Title: Abundant-protein-depleted blood plasma from human patients with acute decompensation of cirrhosis who survived 30 days (1 to 207 of 414)

Plasma was collected at baseline from patients admitted with acute decompensation of cirrhosis, some with acute-on-chronic liver failure, who were still alive 30 days later. The fourteen most abundant plasma proteins, including albumin and immunoglobulins, were removed with a depletion column before digestion and label-free mass spectrometry, which lets less abundant proteins be detected. The search database also held parasite and Candida proteomes, but only human proteins are listed here.

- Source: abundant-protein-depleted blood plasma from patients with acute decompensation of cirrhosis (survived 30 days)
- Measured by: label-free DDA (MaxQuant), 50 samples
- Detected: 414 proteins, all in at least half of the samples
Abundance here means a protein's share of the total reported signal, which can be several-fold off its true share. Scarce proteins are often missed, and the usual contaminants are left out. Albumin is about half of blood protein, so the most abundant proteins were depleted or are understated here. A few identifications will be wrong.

C3/METTL18 (Complement C3) [P01024]: 95000 ppm; APOA4 (Apolipoprotein A-IV) [P06727]: 66000 ppm; CP (Ceruloplasmin) [P00450]: 64000 ppm; APOA1 (Apolipoprotein A-I) [P02647]: 58000 ppm; APOB (Apolipoprotein B-100) [P04114]: 43000 ppm; C4B (Complement C4-B) [P0C0L5]: 41000 ppm; CFB (Complement factor B) [P00751]: 39000 ppm; GC (Vitamin D-binding protein) [P02774]: 35000 ppm; C7 (Complement component C7) [P10643]: 29000 ppm; HPX (Hemopexin) [P02790]: 26000 ppm; KNG1 (Kininogen-1) [P01042]: 25000 ppm; AHSG (Alpha-2-HS-glycoprotein) [P02765]: 24000 ppm.
APOE (Apolipoprotein E) [P02649]: 22000 ppm; ITIH2 (Inter-alpha-trypsin inhibitor heavy chain H2) [P19823]: 22000 ppm; A1BG (Alpha-1B-glycoprotein) [P04217]: 21000 ppm; ITIH4 (Inter-alpha-trypsin inhibitor heavy chain H4) [Q14624]: 19000 ppm; IGHM (Immunoglobulin heavy constant mu) [P01871]: 15000 ppm; SERPING1 (Plasma protease C1 inhibitor) [P05155]: 15000 ppm; PLG/PLGLB1/PLGLA (Plasminogen) [P00747]: 14000 ppm; F2 (Prothrombin) [P00734]: 14000 ppm; APOA2 (Apolipoprotein A-II) [P02652]: 14000 ppm; VWF (von Willebrand factor) [P04275]: 12000 ppm; CLU (Clusterin) [P10909]: 11000 ppm; GSN/DNAI7 (Gelsolin) [P06396]: 9900 ppm.
IGHA1 (Immunoglobulin heavy constant alpha 1) [P01876]: 9300 ppm; SERPINC1 (Antithrombin-III) [P01008]: 8800 ppm; AFM (Afamin) [P43652]: 8800 ppm; FGA (Fibrinogen alpha chain) [P02671]: 7200 ppm; ITIH1 (Inter-alpha-trypsin inhibitor heavy chain H1) [P19827]: 7000 ppm; C9/ACCSL/DOCK10 (Complement component C9) [P02748]: 7000 ppm; C5 (Complement C5) [P01031]: 6700 ppm; C1R (Complement C1r subcomponent) [P00736]: 6200 ppm; CFH (Complement factor H) [P08603]: 5600 ppm; C1QC (Complement C1q subcomponent subunit C) [P02747]: 5300 ppm; AMBP (Protein AMBP) [P02760]: 5100 ppm; C1S (Complement C1s subcomponent) [P09871]: 4900 ppm.
TTR (Transthyretin) [P02766]: 4600 ppm; SERPINA1 (Alpha-1-antitrypsin) [P01009]: 4300 ppm; FBLN1 (Fibulin-1) [P23142]: 4300 ppm; C1QB (Complement C1q subcomponent subunit B) [P02746]: 4100 ppm; LUM (Lumican) [P51884]: 3900 ppm; VTN (Vitronectin) [P04004]: 3700 ppm; ITIH3 (Inter-alpha-trypsin inhibitor heavy chain H3) [Q06033]: 3700 ppm; SERPINF1 (Pigment epithelium-derived factor) [P36955]: 3500 ppm; CFI (Complement factor I) [P05156]: 3400 ppm; FN1 (Fibronectin) [P02751]: 3400 ppm; SERPINA3 (Alpha-1-antichymotrypsin) [P01011]: 3300 ppm; PROS1 (Vitamin K-dependent protein S) [P07225]: 3200 ppm.
HRG (Histidine-rich glycoprotein) [P04196]: 3000 ppm; AGT (Angiotensinogen) [P01019]: 2600 ppm; A2M (Alpha-2-macroglobulin) [P01023]: 2500 ppm; C1QA (Complement C1q subcomponent subunit A) [P02745]: 2500 ppm; C8A (Complement component C8 alpha chain) [P07357]: 2400 ppm; C6 (Complement component C6) [P13671]: 2400 ppm; C8G (Complement component C8 gamma chain) [P07360]: 2300 ppm; TF (Serotransferrin) [P02787]: 2300 ppm; JCHAIN (Immunoglobulin J chain) [P01591]: 2300 ppm; PGLYRP2 (N-acetylmuramoyl-L-alanine amidase) [Q96PD5]: 2300 ppm; C2 (Complement C2) [P06681]: 2300 ppm; CPN2 (Carboxypeptidase N subunit 2) [P22792]: 2300 ppm.
C8B (Complement component C8 beta chain) [P07358]: 2000 ppm; EFEMP1 (EGF-containing fibulin-like extracellular matrix protein 1) [Q12805]: 2000 ppm; SERPINF2 (Alpha-2-antiplasmin) [P08697]: 1900 ppm; IGHG3 (Immunoglobulin heavy constant gamma 3) [P01860]: 1800 ppm; APOC3 (Apolipoprotein C-III) [P02656]: 1500 ppm; APOC1 (Apolipoprotein C-I) [P02654]: 1500 ppm; LRG1 (Leucine-rich alpha-2-glycoprotein) [P02750]: 1500 ppm; VCAM1 (Vascular cell adhesion protein 1) [P19320]: 1400 ppm; KLKB1 (Plasma kallikrein) [P03952]: 1300 ppm; CD163 (Scavenger receptor cysteine-rich type 1 protein M130) [Q86VB7]: 1300 ppm; PON1 (Serum paraoxonase/arylesterase 1) [P27169]: 1300 ppm; FGG (Fibrinogen gamma chain) [P02679]: 1200 ppm.
APOH (Beta-2-glycoprotein 1) [P02749]: 1200 ppm; CPB2 (Carboxypeptidase B2) [Q96IY4]: 1100 ppm; F12 (Coagulation factor XII) [P00748]: 1100 ppm; SERPINA6 (Corticosteroid-binding globulin) [P08185]: 1100 ppm; PPBP (Platelet basic protein) [P02775]: 1100 ppm; HABP2 (Factor VII-activating protease) [Q14520]: 910 ppm; P0DOX7 (Immunoglobulin kappa light chain): 910 ppm; F10 (Coagulation factor X) [P00742]: 840 ppm; FGB (Fibrinogen beta chain) [P02675]: 810 ppm; SAA4 (Serum amyloid A-4 protein) [P35542]: 740 ppm; CPN1 (Carboxypeptidase N catalytic chain) [P15169]: 740 ppm; CLEC3B (Tetranectin) [P05452]: 730 ppm.
IGLL5/IGLC1 (Immunoglobulin lambda-1 light chain) [P0DOX8]: 700 ppm; COMP (Cartilage oligomeric matrix protein) [P49747]: 670 ppm; SERPIND1 (Heparin cofactor 2) [P05546]: 670 ppm; FCGBP (IgGFc-binding protein) [Q9Y6R7]: 670 ppm; ECM1 (Extracellular matrix protein 1) [Q16610]: 660 ppm; CFP (Properdin) [P27918]: 610 ppm; ICAM1 (Intercellular adhesion molecule 1) [P05362]: 600 ppm; VASN (Vasorin) [Q6EMK4]: 600 ppm; FCN3 (Ficolin-3) [O75636]: 590 ppm; SHBG (Sex hormone-binding globulin) [P04278]: 580 ppm; C4A (Complement C4-A) [P0C0L4]: 550 ppm; CST3 (Cystatin-C) [P01034]: 550 ppm.
LYVE1 (Lymphatic vessel endothelial hyaluronic acid receptor 1) [Q9Y5Y7]: 550 ppm; CDH5 (Cadherin-5) [P33151]: 540 ppm; APOC2 (Apolipoprotein C-II) [P02655]: 520 ppm; PF4 (Platelet factor 4) [P02776]: 510 ppm; HP (Haptoglobin) [P00738]: 490 ppm; TFRC (Transferrin receptor protein 1) [P02786]: 480 ppm; CD14 (Monocyte differentiation antigen CD14) [P08571]: 470 ppm; ATRN (Attractin) [O75882]: 460 ppm; IGHG2 (Immunoglobulin heavy constant gamma 2) [P01859]: 450 ppm; CD5L (CD5 antigen-like) [O43866]: 450 ppm; F13A1 (Coagulation factor XIII A chain) [P00488]: 430 ppm; THBS1 (Thrombospondin-1) [P07996]: 430 ppm.
TIMP1 (Metalloproteinase inhibitor 1) [P01033]: 410 ppm; CD44 (CD44 antigen) [P16070]: 410 ppm; F9 (Coagulation factor IX) [P00740]: 390 ppm; SAA2 (Serum amyloid A-2 protein) [P0DJI9]: 390 ppm; APOM (Apolipoprotein M) [O95445]: 380 ppm; IGHV7-4-1 (Immunoglobulin alpha-2 heavy chain) [P0DOX2]: 360 ppm; SELL (L-selectin) [P14151]: 360 ppm; IGHV2-70D (Immunoglobulin mu heavy chain) [P0DOX6]: 350 ppm; C4BPA (C4b-binding protein alpha chain) [P04003]: 350 ppm; CFD (Complement factor D) [P00746]: 330 ppm; IGFALS (Insulin-like growth factor-binding protein complex acid labile subunit) [P35858]: 330 ppm; C1RL (Complement C1r subcomponent-like protein) [Q9NZP8]: 330 ppm.
IGLC3/IGLC2/IGLC6/… (Immunoglobulin lambda constant 3) [P0DOY3]: 310 ppm; MST1/MST1L (Hepatocyte growth factor-like protein) [P26927]: 310 ppm; QSOX1 (Sulfhydryl oxidase 1) [O00391]: 300 ppm; SERPINA10 (Protein Z-dependent protease inhibitor) [Q9UK55]: 300 ppm; APOL1 (Apolipoprotein L1) [O14791]: 290 ppm; B2M (Beta-2-microglobulin) [P61769]: 280 ppm; F5 (Coagulation factor V) [P12259]: 270 ppm; IGKC (Immunoglobulin kappa constant) [P01834]: 270 ppm; LGALS3BP (Galectin-3-binding protein) [Q08380]: 250 ppm; SAA1 (Serum amyloid A-1 protein) [P0DJI8]: 240 ppm; PRDX2 (Peroxiredoxin-2) [P32119]: 240 ppm; SERPINA4 (Kallistatin) [P29622]: 230 ppm.
CRP (C-reactive protein) [P02741]: 220 ppm; NRP1 (Neuropilin-1) [O14786]: 220 ppm; RBP4 (Retinol-binding protein 4) [P02753]: 220 ppm; TNXB (Tenascin-X) [P22105]: 220 ppm; TMSB4X (Thymosin beta-4) [P62328]: 210 ppm; F11 (Coagulation factor XI) [P03951]: 210 ppm; PEPD (Xaa-Pro dipeptidase) [P12955]: 210 ppm; IGKV3-20 (Immunoglobulin kappa variable 3-20) [P01619]: 200 ppm; SELENOP (Selenoprotein P) [P49908]: 190 ppm; PLTP (Phospholipid transfer protein) [P55058]: 190 ppm; HSPG2 (Basement membrane-specific heparan sulfate proteoglycan core protein) [P98160]: 190 ppm; FETUB (Fetuin-B) [Q9UGM5]: 190 ppm.
C4BPB (C4b-binding protein beta chain) [P20851]: 190 ppm; LBP (Lipopolysaccharide-binding protein) [P18428]: 180 ppm; TNC (Tenascin) [P24821]: 170 ppm; IGFBP2 (Insulin-like growth factor-binding protein 2) [P18065]: 170 ppm; ENPP2 (Autotaxin) [Q13822]: 170 ppm; PRG4 (Proteoglycan 4) [Q92954]: 170 ppm; SERPINA7 (Thyroxine-binding globulin) [P05543]: 170 ppm; MASP1 (Mannan-binding lectin serine protease 1) [P48740]: 150 ppm; HBD (Hemoglobin subunit delta) [P02042]: 140 ppm; MMRN1 (Multimerin-1) [Q13201]: 140 ppm; ICAM2 (Intercellular adhesion molecule 2) [P13598]: 140 ppm; PLXDC2 (Plexin domain-containing protein 2) [Q6UX71]: 140 ppm.
GPLD1 (Phosphatidylinositol-glycan-specific phospholipase D) [P80108]: 140 ppm; CA1 (Carbonic anhydrase 1) [P00915]: 140 ppm; SOD3 (Extracellular superoxide dismutase [Cu-Zn]) [P08294]: 140 ppm; THBS4 (Thrombospondin-4) [P35443]: 130 ppm; IGFBP4 (Insulin-like growth factor-binding protein 4) [P22692]: 130 ppm; HSP90B1/HSP90B2P (Endoplasmin) [P14625]: 130 ppm; ROBO4 (Roundabout homolog 4) [Q8WZ75]: 130 ppm; PPIA/PPIAL4F/PPIAL4C/… (Peptidyl-prolyl cis-trans isomerase A) [P62937]: 130 ppm; COLEC11 (Collectin-11) [Q9BWP8]: 120 ppm; SVEP1 (Sushi, von Willebrand factor type A, EGF and pentraxin domain-containing protein 1) [Q4LDE5]: 120 ppm; S100A9 (Protein S100-A9) [P06702]: 120 ppm; ADIPOQ (Adiponectin) [Q15848]: 120 ppm.
TLN1/TLN2 (Talin-1) [Q9Y490]: 120 ppm; TGFBI (Transforming growth factor-beta-induced protein ig-h3) [Q15582]: 110 ppm; CFL1/CFL2 (Cofilin-1) [P23528]: 110 ppm; PI16 (Peptidase inhibitor 16) [Q6UXB8]: 110 ppm; SPARCL1 (SPARC-like protein 1) [Q14515]: 110 ppm; PFN1 (Profilin-1) [P07737]: 110 ppm; LRP1 (Prolow-density lipoprotein receptor-related protein 1) [Q07954]: 100 ppm; PVR (Poliovirus receptor) [P15151]: 99 ppm; ALDOB (Fructose-bisphosphate aldolase B) [P05062]: 98 ppm; IGHV3-74 (Immunoglobulin heavy variable 3-74) [A0A0B4J1X5]: 98 ppm; GP1BA (Platelet glycoprotein Ib alpha chain) [P07359]: 93 ppm; FCGR3A (Low affinity immunoglobulin gamma Fc region receptor III-A) [P08637]: 92 ppm.
ADAMTSL2 (ADAMTS-like protein 2) [Q86TH1]: 92 ppm; ACTC1/ACTA1/ACTG2/… (Actin, alpha cardiac muscle 1) [P68032]: 92 ppm; IGKV3-15/IGKV3D-7/IGKV3-7 (Immunoglobulin kappa variable 3-15) [P01624]: 88 ppm; GAPDH (Glyceraldehyde-3-phosphate dehydrogenase) [P04406]: 87 ppm; PROC (Vitamin K-dependent protein C) [P04070]: 86 ppm; COL6A3 (Collagen alpha-3(VI) chain) [P12111]: 84 ppm; ABI3BP (Target of Nesh-SH3) [Q7Z7G0]: 84 ppm; F13B (Coagulation factor XIII B chain) [P05160]: 81 ppm; DBH (Dopamine beta-hydroxylase) [P09172]: 78 ppm; CHL1 (Neural cell adhesion molecule L1-like protein) [O00533]: 77 ppm; IGFBP7 (Insulin-like growth factor-binding protein 7) [Q16270]: 76 ppm; DEFA3/DEFA1 (Neutrophil defensin 3) [P59666]: 74 ppm.
PCOLCE (Procollagen C-endopeptidase enhancer 1) [Q15113]: 72 ppm; MCAM (Cell surface glycoprotein MUC18) [P43121]: 71 ppm; FLNA/FLNB/FLNC (Filamin-A) [P21333]: 71 ppm; MMP2 (72 kDa type IV collagenase) [P08253]: 69 ppm; MYH9/MYH10/MYH11 (Myosin-9) [P35579]: 69 ppm; LCP1/PLS3/PLS1 (Plastin-2) [P13796]: 69 ppm; IGFBP6 (Insulin-like growth factor-binding protein 6) [P24592]: 69 ppm; APOF (Apolipoprotein F) [Q13790]: 67 ppm; IGKV2-30/IGKV2D-30 (Immunoglobulin kappa variable 2-30) [P06310]: 67 ppm; CDH1 (Cadherin-1) [P12830]: 66 ppm; DSG2 (Desmoglein-2) [Q14126]: 66 ppm; GOLM1 (Golgi membrane protein 1) [Q8NBJ4]: 65 ppm.
CRTAC1 (Cartilage acidic protein 1) [Q9NQ79]: 64 ppm; COL6A1 (Collagen alpha-1(VI) chain) [P12109]: 62 ppm; GNPTG (N-acetylglucosamine-1-phosphotransferase subunit gamma) [Q9UJJ9]: 61 ppm.

Complement components, apolipoproteins, ceruloplasmin and other liver-made carrier and protease-inhibitor proteins dominate, as expected for plasma. Apolipoprotein A-I is among the proteins the column targets, so what remains of it reflects incomplete depletion. Values are each protein's share of the total measured signal, not absolute amounts.